**Clcn7 (H(+)/Cl(-) exchange transporter 7), Rattus norvegicus**

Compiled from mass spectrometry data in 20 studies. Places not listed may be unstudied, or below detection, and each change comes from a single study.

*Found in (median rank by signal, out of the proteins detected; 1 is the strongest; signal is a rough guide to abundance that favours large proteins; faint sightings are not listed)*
NR8383 macrophages  #700 of 1300 (1 study)
NR8383 cells  #2000 of 6000 (1 study)
bone marrow mesenchymal stromal cells  #2300 of 7300 (1 study)
spinal cord  #2600 of 6200 (3 studies, 1000 to 3300)
cultured neuronal cells  #2600 of 6300 (1 study)
nucleus accumbens  #2800 of 4600 (1 study)
liver  #3300 of 5200 (2 studies, 2000 to 4500)
hippocampus  #4300 of 8500 (2 studies, 3500 to 5000)
neurointermediate lobe of pituitary  #4200 of 7300 (2 studies, 3900 to 4600)
kidney  #4700 of 7600 (2 studies, 4300 to 5100)
heart  #4600 of 6700 (1 study)
INS-1E cells  #6400 of 10000 (1 study)

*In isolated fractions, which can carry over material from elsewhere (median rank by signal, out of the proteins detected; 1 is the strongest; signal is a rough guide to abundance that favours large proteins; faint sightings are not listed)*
L6 myoblasts, membranes  #1100 of 6200 (1 study)

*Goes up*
angiotumoroid (tumor cells plus microvascular fragments) vs tumor cell spheroid — angiotumoroids of primary rat breast tumor cells co-cultured with adipose-derived microvascular fragments in low-attachment culture vs spheroids of primary rat breast tumor cells grown in low-attachment culture — 1.9x (n=4)

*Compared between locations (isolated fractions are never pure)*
membrane fraction vs total lysate — Rattus norvegicus INS-1E cells — 2.5x higher (n=3)

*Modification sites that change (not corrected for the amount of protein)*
S47 phosphorylation (P51799): DNP vs untreated — differentiated rat L6 myotubes — 5.6x higher (n=4)
S47 phosphorylation (P51799): hyperosmotic stress vs untreated — differentiated rat L6 myotubes — 4x higher (n=3)